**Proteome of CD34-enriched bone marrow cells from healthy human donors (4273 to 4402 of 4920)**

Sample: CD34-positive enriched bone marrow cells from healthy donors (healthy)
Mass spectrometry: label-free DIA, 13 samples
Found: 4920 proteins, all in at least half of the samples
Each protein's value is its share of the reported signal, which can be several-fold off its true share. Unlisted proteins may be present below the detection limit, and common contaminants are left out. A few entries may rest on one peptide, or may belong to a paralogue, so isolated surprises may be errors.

rank,symbol,description,share (ppm)
4273,RBMX2,"RNA-binding motif protein, X-linked 2",12
4274,CDC23,Cell division cycle protein 23 homolog,12
4275,DHX38,Pre-mRNA-splicing factor ATP-dependent RNA helicase PRP16,12
4276,MORC3,MORC family CW-type zinc finger protein 3,12
4277,ACSL5,Long-chain-fatty-acid--CoA ligase 5,12
4278,PALM2AKAP2,PALM2-AKAP2 fusion protein,12
4279,EGLN1,Egl nine homolog 1,12
4280,NDUFC1,"NADH dehydrogenase [ubiquinone] 1 subunit C1, mitochondrial",12
4281,PRPF40B,Pre-mRNA-processing factor 40 homolog B,12
4282,PSME4,Proteasome activator complex subunit 4,12
4283,REEP4,Receptor expression-enhancing protein 4,12
4284,ARHGAP27,Rho GTPase-activating protein 27,12
4285,ATF7IP,Activating transcription factor 7-interacting protein 1,12
4286,PRXL2B,Prostamide/prostaglandin F synthase,12
4287,KIAA2013,Uncharacterized protein KIAA2013,12
4288,EXOC6,Exocyst complex component 6,12
4289,PUDP,Pseudouridine-5'-phosphatase,12
4290,VMA12,Vacuolar ATPase assembly protein VMA12,12
4291,PRCC,Proline-rich protein PRCC,12
4292,SLX9,Ribosome biogenesis protein SLX9 homolog,12
4293,CMSS1,Protein CMSS1,12
4294,UPF3B,Regulator of nonsense transcripts 3B,12
4295,RCC1L,RCC1-like G exchanging factor-like protein,12
4296,RIMOC1,RAB7A-interacting MON1-CCZ1 complex subunit 1,12
4297,TMEM258,Dolichyl-diphosphooligosaccharide--protein glycosyltransferase subunit TMEM258,12
4298,TBC1D23,TBC1 domain family member 23,12
4299,DNAJC1,DnaJ homolog subfamily C member 1,12
4300,AGO2,Protein argonaute-2,12
4301,MSTO1,Protein misato homolog 1,12
4302,RCOR3,REST corepressor 3,12
4303,CLIP1,CAP-Gly domain-containing linker protein 1,12
4304,GNE,Bifunctional UDP-N-acetylglucosamine 2-epimerase/N-acetylmannosamine kinase,12
4305,PROS1,Vitamin K-dependent protein S,12
4306,ACACA,Acetyl-CoA carboxylase 1,12
4307,PPP2R1B,Serine/threonine-protein phosphatase 2A 65 kDa regulatory subunit A beta isoform,12
4308,VRK2,Serine/threonine-protein kinase VRK2,12
4309,RPS19BP1,Active regulator of SIRT1,12
4310,PARP16,Protein mono-ADP-ribosyltransferase PARP16,12
4311,PXMP2,Peroxisomal membrane protein 2,12
4312,MATK,Megakaryocyte-associated tyrosine-protein kinase,12
4313,PIAS1,E3 SUMO-protein ligase PIAS1,12
4314,PINX1,PIN2/TERF1-interacting telomerase inhibitor 1,12
4315,CD48,CD48 antigen,12
4316,INPPL1,"Phosphatidylinositol 3,4,5-trisphosphate 5-phosphatase 2",12
4317,RALBP1,RalA-binding protein 1,12
4318,CWC25,Pre-mRNA-splicing factor CWC25 homolog,12
4319,ARID3A,AT-rich interactive domain-containing protein 3A,12
4320,KIFBP,KIF-binding protein,12
4321,FBXL20,F-box/LRR-repeat protein 20,12
4322,POM121C,Nuclear envelope pore membrane protein POM 121C,12
4323,ZWINT,Outer kinetochore KNL1 complex subunit ZWINT,12
4324,MRGBP,MRG/MORF4L-binding protein,12
4325,METTL14,N(6)-adenosine-methyltransferase non-catalytic subunit METTL14,12
4326,MED14,Mediator of RNA polymerase II transcription subunit 14,12
4327,CC2D1A,Coiled-coil and C2 domain-containing protein 1A,12
4328,INO80C,INO80 complex subunit C,12
4329,SCO2,"Protein SCO2 homolog, mitochondrial",12
4330,ANKRD13A,Ankyrin repeat domain-containing protein 13A,12
4331,SUDS3,Sin3 histone deacetylase corepressor complex component SDS3,12
4332,EXOC7,Exocyst complex component 7,12
4333,BORCS5,BLOC-1-related complex subunit 5,12
4334,NEK7,Serine/threonine-protein kinase Nek7,12
4335,COG7,Conserved oligomeric Golgi complex subunit 7,12
4336,EDEM3,ER degradation-enhancing alpha-mannosidase-like protein 3,12
4337,RBMS1,"RNA-binding motif, single-stranded-interacting protein 1",12
4338,POLR1F,DNA-directed RNA polymerase I subunit RPA43,12
4339,PRORP,Mitochondrial ribonuclease P catalytic subunit,12
4340,PIGBOS1,Protein PIGBOS1,12
4341,NDUFB9,NADH dehydrogenase [ubiquinone] 1 beta subcomplex subunit 9,12
4342,TONSL,Tonsoku-like protein,12
4343,TDP2,Tyrosyl-DNA phosphodiesterase 2,12
4344,SCML2,Sex comb on midleg-like protein 2,12
4345,RXRA,Retinoic acid receptor RXR-alpha,11
4346,ZNF22,Zinc finger protein 22,11
4347,NSMCE1,Non-structural maintenance of chromosomes element 1 homolog,11
4348,RETREG3,Reticulophagy regulator 3,11
4349,GSK3B,Glycogen synthase kinase-3 beta,11
4350,BCAP29,B-cell receptor-associated protein 29,11
4351,SLC44A1,Choline transporter-like protein 1,11
4352,CCNA2,Cyclin-A2,11
4353,PRUNE1,Exopolyphosphatase PRUNE1,11
4354,SMYD5,Protein-lysine N-trimethyltransferase SMYD5,11
4355,TASOR,Protein TASOR,11
4356,FOXK2,Forkhead box protein K2,11
4357,AKAP9,A-kinase anchor protein 9,11
4358,PAXBP1,PAX3- and PAX7-binding protein 1,11
4359,MAP3K20,Mitogen-activated protein kinase kinase kinase 20,11
4360,MYCBP2,E3 ubiquitin-protein ligase MYCBP2,11
4361,ATP8A1,Phospholipid-transporting ATPase IA,11
4362,SOWAHD,Ankyrin repeat domain-containing protein SOWAHD,11
4363,MED1,Mediator of RNA polymerase II transcription subunit 1,11
4364,MED12,Mediator of RNA polymerase II transcription subunit 12,11
4365,PRKD2,Serine/threonine-protein kinase D2,11
4366,STK25,Serine/threonine-protein kinase 25,11
4367,HMGCS1,"Hydroxymethylglutaryl-CoA synthase, cytoplasmic",11
4368,ECHDC3,"Enoyl-CoA hydratase domain-containing protein 3, mitochondrial",11
4369,PAN3,PAN2-PAN3 deadenylation complex subunit PAN3,11
4370,PTK7,Inactive tyrosine-protein kinase 7,11
4371,OSBPL9,Oxysterol-binding protein-related protein 9,11
4372,FASTKD2,"FAST kinase domain-containing protein 2, mitochondrial",11
4373,CEP164,Centrosomal protein of 164 kDa,11
4374,BORCS6,BLOC-1-related complex subunit 6,11
4375,WDFY4,WD repeat- and FYVE domain-containing protein 4,11
4376,DHPS,Deoxyhypusine synthase,11
4377,ANKRD27,Ankyrin repeat domain-containing protein 27,11
4378,NLRP2,"NACHT, LRR and PYD domains-containing protein 2",11
4379,URB1,Nucleolar pre-ribosomal-associated protein 1,11
4380,DDX51,ATP-dependent RNA helicase DDX51,11
4381,MON1B,Vacuolar fusion protein MON1 homolog B,11
4382,VNN1,Pantetheinase,11
4383,SPG7,Mitochondrial inner membrane m-AAA protease component paraplegin,11
4384,APOL3,Apolipoprotein L3,11
4385,TIPIN,TIMELESS-interacting protein,11
4386,MIOS,GATOR2 complex protein MIOS,11
4387,TMPPE,Transmembrane protein with metallophosphoesterase domain,11
4388,VCPIP1,Deubiquitinating protein VCPIP1,11
4389,GEMIN2,Gem-associated protein 2,11
4390,TAF6,Transcription initiation factor TFIID subunit 6,11
4391,TRMT5,tRNA (guanine(37)-N(1))-methyltransferase,11
4392,TAF5L,TAF5-like RNA polymerase II p300/CBP-associated factor-associated factor 65 kDa subunit 5L,11
4393,NFIC,Nuclear factor 1 C-type,11
4394,KAT5,Histone acetyltransferase KAT5,11
4395,PBK,Lymphokine-activated killer T-cell-originated protein kinase,11
4396,RUSF1,RUS family member 1,11
4397,COX15,Heme A synthase COX15,11
4398,NDUFAF4,NADH dehydrogenase [ubiquinone] 1 alpha subcomplex assembly factor 4,11
4399,CTSW,Cathepsin W,11
4400,CARMIL1,F-actin-uncapping protein LRRC16A,11
4401,GTF2E1,General transcription factor IIE subunit 1,11
4402,RER1,Protein RER1,11